## Proteins in human microsatellite-stable RAS-mutant colorectal tumour tissue (rows 1–288 of 4034)

Tumour tissue was collected from patients with colorectal cancer that is microsatellite-stable, meaning it lacks the mismatch-repair defect seen in a minority of cases, and carries an activating mutation in a RAS gene, most often KRAS. This subtype responds poorly to current targeted therapies. Whole-tissue lysates were digested and profiled by label-free mass spectrometry to survey which proteins these tumours contain.

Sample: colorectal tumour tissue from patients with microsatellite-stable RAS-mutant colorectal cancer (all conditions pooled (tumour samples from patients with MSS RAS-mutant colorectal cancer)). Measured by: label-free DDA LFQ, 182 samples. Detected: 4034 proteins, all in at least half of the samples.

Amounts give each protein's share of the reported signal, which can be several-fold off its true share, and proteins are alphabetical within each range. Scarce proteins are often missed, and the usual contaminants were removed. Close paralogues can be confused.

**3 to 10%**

| Gene | Accession | Description |
| --- | --- | --- |
| ACTG1 | P63261 | Actin, cytoplasmic 2 |
| ALB | P02768 | Albumin |
| HBB | P68871 | Hemoglobin subunit beta |

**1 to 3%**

| Gene | Accession | Protein |
| --- | --- | --- |
| GAPDH | P04406 | Glyceraldehyde-3-phosphate dehydrogenase |
| HBA1 | P69905 | Hemoglobin subunit alpha |

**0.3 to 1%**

| Gene name | Accession | Protein name |
| --- | --- | --- |
| ACTA2 | P62736 | Actin, aortic smooth muscle |
| ACTN4 | O43707 | Alpha-actinin-4 |
| AHNAK | Q09666 | Neuroblast differentiation-associated protein AHNAK |
| ALDOA | P04075 | Fructose-bisphosphate aldolase A |
| ANXA2/ANXA2P2 | P07355 | Annexin A2 |
| APOA1 | P02647 | Apolipoprotein A-I |
| ATP5F1A | P25705 | ATP synthase F(1) complex subunit alpha, mitochondrial |
| ATP5F1B | P06576 | ATP synthase F(1) complex subunit beta, mitochondrial |
| CFL1 | P23528 | Cofilin-1 |
| EEF1A1/EEF1A1P5 | P68104 | Elongation factor 1-alpha 1 |
| EEF2 | P13639 | Elongation factor 2 |
| ENO1 | P06733 | Alpha-enolase |
| FLNA | P21333 | Filamin-A |
| GSTP1 | P09211 | Glutathione S-transferase P |
| HSP90AA1 | P07900 | Heat shock protein HSP 90-alpha |
| HSP90AB1 | P08238 | Heat shock protein HSP 90-beta |
| HSP90B1 | P14625 | Endoplasmin |
| HSPA5 | P11021 | Endoplasmic reticulum chaperone BiP |
| HSPA8 | P11142 | Heat shock cognate 71 kDa protein |
| HSPD1 | P10809 | 60 kDa heat shock protein, mitochondrial |
| IGHG1 | P01857 | Immunoglobulin heavy constant gamma 1 |
| KRT8 | P05787 | Keratin, type II cytoskeletal 8 |
| LDHA | P00338 | L-lactate dehydrogenase A chain |
| MDH2 | P40926 | Malate dehydrogenase, mitochondrial |
| MYH9 | P35579 | Myosin-9 |
| P4HB | P07237 | Protein disulfide-isomerase |
| PDIA3 | P30101 | Protein disulfide-isomerase A3 |
| PFN1 | P07737 | Profilin-1 |
| PGK1 | P00558 | Phosphoglycerate kinase 1 |
| PKM | P14618 | Pyruvate kinase PKM |
| PPIA | P62937 | Peptidyl-prolyl cis-trans isomerase A |
| PRDX1 | Q06830 | Peroxiredoxin-1 |
| TAGLN | Q01995 | Transgelin |
| TF | P02787 | Serotransferrin |
| TPI1 | P60174 | Triosephosphate isomerase |
| TUBA1B | P68363 | Tubulin alpha-1B chain |
| TUBB4B | P68371 | Tubulin beta-4B chain |
| VIM | P08670 | Vimentin |
| YWHAZ | P63104 | 14-3-3 protein zeta/delta |

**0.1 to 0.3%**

| Gene | Protein id | Protein |
| --- | --- | --- |
| A2M | P01023 | Alpha-2-macroglobulin |
| ACTN1 | P12814 | Alpha-actinin-1 |
| AGR2 | O95994 | Anterior gradient protein 2 homolog |
| ALDH2 | P05091 | Aldehyde dehydrogenase, mitochondrial |
| ANXA1 | P04083 | Annexin A1 |
| ANXA4 | P09525 | Annexin A4 |
| ANXA5 | P08758 | Annexin A5 |
| ANXA6 | P08133 | Annexin A6 |
| ATP1A1 | P05023 | Sodium/potassium-transporting ATPase subunit alpha-1 |
| C3 | P01024 | Complement C3 |
| CA1 | P00915 | Carbonic anhydrase 1 |
| CALM3/CALM2/CALM1 | P0DP25 | Calmodulin-3 |
| CALR | P27797 | Calreticulin |
| CANX | P27824 | Calnexin |
| CAP1 | Q01518 | Adenylyl cyclase-associated protein 1 |
| CCT3 | P49368 | T-complex protein 1 subunit gamma |
| CCT8 | P50990 | T-complex protein 1 subunit theta |
| CDH17 | Q12864 | Cadherin-17 |
| CEACAM5 | P06731 | Cell adhesion molecule CEACAM5 |
| CKB | P12277 | Creatine kinase B-type |
| CLIC1 | O00299 | Chloride intracellular channel protein 1 |
| CLTC | Q00610 | Clathrin heavy chain 1 |
| COL12A1 | Q99715 | Collagen alpha-1(XII) chain |
| COL6A3 | P12111 | Collagen alpha-3(VI) chain |
| CTSD | P07339 | Cathepsin D |
| DYNC1H1 | Q14204 | Cytoplasmic dynein 1 heavy chain 1 |
| EEF1G | P26641 | Elongation factor 1-gamma |
| EIF4A1 | P60842 | Eukaryotic initiation factor 4A-I |
| FABP1 | P07148 | Fatty acid-binding protein, liver |
| FASN | P49327 | Fatty acid synthase |
| FGA | P02671 | Fibrinogen alpha chain |
| FGB | P02675 | Fibrinogen beta chain |
| FGG | P02679 | Fibrinogen gamma chain |
| FLNB | O75369 | Filamin-B |
| GANAB | Q14697 | Neutral alpha-glucosidase AB |
| GDI2 | P50395 | Rab GDP dissociation inhibitor beta |
| GPI | P06744 | Glucose-6-phosphate isomerase |
| GSN | P06396 | Gelsolin |
| H1-2 | P16403 | Histone H1.2 |
| H2AC14/H2AC12/H2AJ/… | Q99878 | Histone H2A type 1-J |
| H2BC4/H2BC14/H2BC15/… | P62807 | Histone H2B type 1-C/E/F/G/I |
| H4C1 | P62805 | Histone H4 |
| HADHA | P40939 | Trifunctional enzyme subunit alpha, mitochondrial |
| HBD | P02042 | Hemoglobin subunit delta |
| HMGB1/HMGB1P1 | P09429 | High mobility group protein B1 |
| HNRNPA1/HNRNPA1L2 | P09651 | Heterogeneous nuclear ribonucleoprotein A1 |
| HNRNPA2B1 | P22626 | Heterogeneous nuclear ribonucleoproteins A2/B1 |
| HNRNPC | P07910 | Heterogeneous nuclear ribonucleoproteins C1/C2 |
| HNRNPK | P61978 | Heterogeneous nuclear ribonucleoprotein K |
| HNRNPL | P14866 | Heterogeneous nuclear ribonucleoprotein L |
| HNRNPM | P52272 | Heterogeneous nuclear ribonucleoprotein M |
| HNRNPU | Q00839 | Heterogeneous nuclear ribonucleoprotein U |
| HP | P00738 | Haptoglobin |
| HPX | P02790 | Hemopexin |
| HSPA1B/HSPA1A | P0DMV9 | Heat shock 70 kDa protein 1B |
| HSPA9 | P38646 | Stress-70 protein, mitochondrial |
| HSPB1 | P04792 | Heat shock protein beta-1 |
| HSPE1 | P61604 | 10 kDa heat shock protein, mitochondrial |
| IDH1 | O75874 | Isocitrate dehydrogenase [NADP] cytoplasmic |
| IDH2 | P48735 | Isocitrate dehydrogenase [NADP], mitochondrial |
| IGHA1 | P01876 | Immunoglobulin heavy constant alpha 1 |
| IGHG2 | P01859 | Immunoglobulin heavy constant gamma 2 |
| IGKC | P01834 | Immunoglobulin kappa constant |
| IGLC3/IGLC2 | P0DOY3 | Immunoglobulin lambda constant 3 |
| IQGAP1 | P46940 | Ras GTPase-activating-like protein IQGAP1 |
| KRT18 | P05783 | Keratin, type I cytoskeletal 18 |
| KRT19 | P08727 | Keratin, type I cytoskeletal 19 |
| LCP1 | P13796 | Plastin-2 |
| LDHB | P07195 | L-lactate dehydrogenase B chain |
| LGALS3 | P17931 | Galectin-3 |
| LGALS4 | P56470 | Galectin-4 |
| LMNA | P02545 | Prelamin-A/C |
| LRPPRC | P42704 | Leucine-rich PPR motif-containing protein, mitochondrial |
| LTF | P02788 | Lactotransferrin |
| MSN | P26038 | Moesin |
| MVP | Q14764 | Major vault protein |
| MYH11 | P35749 | Myosin-11 |
| MYL6 | P60660 | Myosin light polypeptide 6 |
| MYL9 | P24844 | Myosin regulatory light polypeptide 9 |
| NCL | P19338 | Nucleolin |
| NME2 | P22392 | Nucleoside diphosphate kinase B |
| NPM1 | P06748 | Nucleophosmin |
| PDIA4 | P13667 | Protein disulfide-isomerase A4 |
| PDIA6 | Q15084 | Protein disulfide-isomerase A6 |
| PEBP1 | P30086 | Phosphatidylethanolamine-binding protein 1 |
| PGAM1 | P18669 | Phosphoglycerate mutase 1 |
| PLEC | Q15149 | Plectin |
| PPA1 | Q15181 | Inorganic pyrophosphatase |
| PPIB | P23284 | Peptidyl-prolyl cis-trans isomerase B |
| PRDX2 | P32119 | Peroxiredoxin-2 |
| PRDX5 | P30044 | Peroxiredoxin-5, mitochondrial |
| PRDX6 | P30041 | Peroxiredoxin-6 |
| PRKDC | P78527 | DNA-dependent protein kinase catalytic subunit |
| PSME1 | Q06323 | Proteasome activator complex subunit 1 |
| PYGB | P11216 | Glycogen phosphorylase, brain form |
| RACK1 | P63244 | Small ribosomal subunit protein RACK1 |
| RAN | P62826 | GTP-binding nuclear protein Ran |
| RPL4 | P36578 | Large ribosomal subunit protein uL4 |
| RPN1 | P04843 | Dolichyl-diphosphooligosaccharide--protein glycosyltransferase subunit 1 |
| RPS27A/UBB/UBC | P62979 | Ubiquitin-ribosomal protein eS31 fusion protein |
| RPS3 | P23396 | Small ribosomal subunit protein uS3 |
| RPSA | P08865 | Small ribosomal subunit protein uS2 |
| RRBP1 | Q9P2E9 | Ribosome-binding protein 1 |
| S100A11 | P31949 | Protein S100-A11 |
| S100A6 | P06703 | Protein S100-A6 |
| S100A9 | P06702 | Protein S100-A9 |
| SELENBP1 | Q13228 | Methanethiol oxidase |
| SERPINA1 | P01009 | Alpha-1-antitrypsin |
| SERPINH1 | P50454 | Serpin H1 |
| SLC25A6 | P12236 | ADP/ATP translocase 3 |
| SPTAN1 | Q13813 | Spectrin alpha chain, non-erythrocytic 1 |
| SPTBN1 | Q01082 | Spectrin beta chain, non-erythrocytic 1 |
| TAGLN2 | P37802 | Transgelin-2 |
| TALDO1 | P37837 | Transaldolase |
| TKT | P29401 | Transketolase |
| TLN1 | Q9Y490 | Talin-1 |
| TMSB4X | P62328 | Thymosin beta-4 |
| TUBB | P07437 | Tubulin beta chain |
| TUFM | P49411 | Elongation factor Tu, mitochondrial |
| TXN | P10599 | Thioredoxin |
| TXNDC5 | Q8NBS9 | Thioredoxin domain-containing protein 5 |
| UBA1 | P22314 | Ubiquitin-like modifier-activating enzyme 1 |
| VCL | P18206 | Vinculin |
| VCP | P55072 | Transitional endoplasmic reticulum ATPase |
| VDAC1 | P21796 | Non-selective voltage-gated ion channel VDAC1 |
| WARS1 | P23381 | Tryptophan--tRNA ligase, cytoplasmic |
| WDR1 | O75083 | WD repeat-containing protein 1 |
| XRCC6 | P12956 | X-ray repair cross-complementing protein 6 |
| YWHAE | P62258 | 14-3-3 protein epsilon |

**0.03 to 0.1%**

| Gene | Accession | Protein |
| --- | --- | --- |
| ACAA2 | P42765 | 3-ketoacyl-CoA thiolase, mitochondrial |
| ACO2 | Q99798 | Aconitate hydratase, mitochondrial |
| ACTR2 | P61160 | Actin-related protein 2 |
| ACTR3 | P61158 | Actin-related protein 3 |
| AHCY | P23526 | Adenosylhomocysteinase |
| AKR1A1 | P14550 | Aldo-keto reductase family 1 member A1 |
| ALDH1A1 | P00352 | Aldehyde dehydrogenase 1A1 |
| ALDH1B1 | P30837 | Aldehyde dehydrogenase X, mitochondrial |
| ANXA3 | P12429 | Annexin A3 |
| ARF1/ARF3 | P84077 | ADP-ribosylation factor 1 |
| ARPC1B | O15143 | Actin-related protein 2/3 complex subunit 1B |
| ATIC | P31939 | Bifunctional purine biosynthesis protein ATIC |
| C4B | P0C0L5 | Complement C4-B |
| CALD1 | Q05682 | Caldesmon |
| CAPN1 | P07384 | Calpain-1 catalytic subunit |
| CAT | P04040 | Catalase |
| CCS | O14618 | Copper chaperone for superoxide dismutase |
| CCT2 | P78371 | T-complex protein 1 subunit beta |
| CCT4 | P50991 | T-complex protein 1 subunit delta |
| CCT5 | P48643 | T-complex protein 1 subunit epsilon |
| CCT6A | P40227 | T-complex protein 1 subunit zeta |
| CCT7 | Q99832 | T-complex protein 1 subunit eta |
| CKAP4 | Q07065 | Cytoskeleton-associated protein 4 |
| CKMT1A | P12532 | Creatine kinase U-type, mitochondrial |
| CNDP2 | Q96KP4 | Cytosolic non-specific dipeptidase |
| CNN1 | P51911 | Calponin-1 |
| COPA | P53621 | Coatomer subunit alpha |
| COX4I1 | P13073 | Cytochrome c oxidase subunit 4 isoform 1, mitochondrial |
| CSTB | P04080 | Cystatin-B |
| CTNNA1 | P35221 | Catenin alpha-1 |
| CYCS | P99999 | Cytochrome c |
| DBI | P07108 | Acyl-CoA-binding protein |
| DDX39B | Q13838 | Spliceosome RNA helicase DDX39B |
| DDX5 | P17844 | Probable ATP-dependent RNA helicase DDX5 |
| DHX9 | Q08211 | ATP-dependent RNA helicase A |
| DNM2 | P50570 | Dynamin-2 |
| DPYSL2 | Q16555 | Dihydropyrimidinase-related protein 2 |
| DPYSL3 | Q14195 | Dihydropyrimidinase-related protein 3 |
| EEF1B2 | P24534 | Elongation factor 1-beta |
| EEF1D | P29692 | Elongation factor 1-delta |
| EIF5A/EIF5AL1/EIF5A2 | P63241 | Eukaryotic translation initiation factor 5A-1 |
| ENTPD1 | P49961 | Ectonucleoside triphosphate diphosphohydrolase 1 |
| EPRS1 | P07814 | Bifunctional glutamate/proline--tRNA ligase |
| ERP29 | P30040 | Endoplasmic reticulum resident protein 29 |
| ETFA | P13804 | Electron transfer flavoprotein subunit alpha, mitochondrial |
| EZR | P15311 | Ezrin |
| FCGBP | Q9Y6R7 | IgGFc-binding protein |
| FN1 | P02751 | Fibronectin |
| GFPT1 | Q06210 | Glutamine--fructose-6-phosphate aminotransferase [isomerizing] 1 |
| GLUD1/GLUD2 | P00367 | Glutamate dehydrogenase 1, mitochondrial |
| GOT2 | P00505 | Aspartate aminotransferase, mitochondrial |
| GSTK1 | Q9Y2Q3 | Glutathione S-transferase kappa 1 |
| HADH | Q16836 | Hydroxyacyl-coenzyme A dehydrogenase, mitochondrial |
| HADHB | P55084 | Trifunctional enzyme subunit beta, mitochondrial |
| HNRNPA3 | P51991 | Heterogeneous nuclear ribonucleoprotein A3 |
| HNRNPD | Q14103 | Heterogeneous nuclear ribonucleoprotein D0 |
| HSPA4 | P34932 | Heat shock 70 kDa protein 4 |
| HYOU1 | Q9Y4L1 | Hypoxia up-regulated protein 1 |
| IGHG3 | P01860 | Immunoglobulin heavy constant gamma 3 |
| ILF3 | Q12906 | Interleukin enhancer-binding factor 3 |
| LAP3 | P28838 | Cytosol aminopeptidase |
| LGALS1 | P09382 | Galectin-1 |
| LMNB1 | P20700 | Lamin-B1 |
| LRRC59 | Q96AG4 | Leucine-rich repeat-containing protein 59 |
| LTA4H | P09960 | Leukotriene A-4 hydrolase |
| MDH1 | P40925 | Malate dehydrogenase, cytoplasmic |
| MPO | P05164 | Myeloperoxidase |
| MUC2 | Q02817 | Mucin-2 |
| NAMPT | P43490 | Nicotinamide phosphoribosyltransferase |
| ORM1 | P02763 | Alpha-1-acid glycoprotein 1 |
| PA2G4 | Q9UQ80 | Proliferation-associated protein 2G4 |
| PABPC1/PABPC3 | P11940 | Polyadenylate-binding protein 1 |
| PARK7 | Q99497 | Parkinson disease protein 7 |
| PCBP1 | Q15365 | Poly(rC)-binding protein 1 |
| PDCD6IP | Q8WUM4 | Programmed cell death 6-interacting protein |
| PGD | P52209 | 6-phosphogluconate dehydrogenase, decarboxylating |
| PHB1 | P35232 | Prohibitin 1 |
| PHB2 | Q99623 | Prohibitin-2 |
| PIGR | P01833 | Polymeric immunoglobulin receptor |
| PNP | P00491 | Purine nucleoside phosphorylase |
| PPP2R1A | P30153 | Serine/threonine-protein phosphatase 2A 65 kDa regulatory subunit A alpha isoform |
| PRDX3 | P30048 | Thioredoxin-dependent peroxide reductase, mitochondrial |
| PRKCSH | P14314 | Glucosidase 2 subunit beta |
| PSAP | P07602 | Prosaposin |
| PTBP1 | P26599 | Polypyrimidine tract-binding protein 1 |
| RPL5 | P46777 | Large ribosomal subunit protein uL18 |
| RPL6 | Q02878 | Large ribosomal subunit protein eL6 |
| RPL7 | P18124 | Large ribosomal subunit protein uL30 |
| RPL7A | P62424 | Large ribosomal subunit protein eL8 |
| RPLP0/RPLP0P6 | P05388 | Large ribosomal subunit protein uL10 |
| RPLP2 | P05387 | Large ribosomal subunit protein P2 |
| RPS12 | P25398 | Small ribosomal subunit protein eS12 |
| RPS19 | P39019 | Small ribosomal subunit protein eS19 |
| RPS3A | P61247 | Small ribosomal subunit protein eS1 |
| RPS8 | P62241 | Small ribosomal subunit protein eS8 |
| S100A10 | P60903 | Protein S100-A10 |
| S100A8 | P05109 | Protein S100-A8 |
| SET | Q01105 | Protein SET |
| SFPQ | P23246 | Splicing factor, proline- and glutamine-rich |
| SND1 | Q7KZF4 | Staphylococcal nuclease domain-containing protein 1 |
| SOD1 | P00441 | Superoxide dismutase [Cu-Zn] |
| SOD2 | P04179 | Superoxide dismutase [Mn], mitochondrial |
| SQOR | Q9Y6N5 | Sulfide:quinone oxidoreductase, mitochondrial |
| STIP1 | P31948 | Stress-induced-phosphoprotein 1 |
| SUCLG2 | Q96I99 | Succinate--CoA ligase [GDP-forming] subunit beta, mitochondrial |
| SYNCRIP | O60506 | Heterogeneous nuclear ribonucleoprotein Q |
| TCP1 | P17987 | T-complex protein 1 subunit alpha |
| TGFBI | Q15582 | Transforming growth factor-beta-induced protein ig-h3 |
| TPM4 | P67936 | Tropomyosin alpha-4 chain |
| UQCRC1 | P31930 | Cytochrome b-c1 complex subunit 1, mitochondrial |
| UQCRC2 | P22695 | Cytochrome b-c1 complex subunit 2, mitochondrial |
| VDAC2 | P45880 | Non-selective voltage-gated ion channel VDAC2 |
| VIL1 | P09327 | Villin-1 |
| XRCC5 | P13010 | X-ray repair cross-complementing protein 5 |
| YWHAB | P31946 | 14-3-3 protein beta/alpha |

Blood proteins rank near the top, including plasma albumin, serotransferrin, apolipoprotein A-I and immunoglobulins as well as red-cell haemoglobin chains, which reflects blood and infiltrating plasma cells within the resected tissue. Epithelial keratin 8 sits alongside smooth-muscle actin, transgelin and vimentin, so stroma and muscle wall contribute to the profile as well as tumour cells. Glycolytic enzymes such as GAPDH, pyruvate kinase PKM, enolase, LDHA and triosephosphate isomerase are among the most abundant proteins. Values are each protein's share of the total measured intensity, not absolute amounts.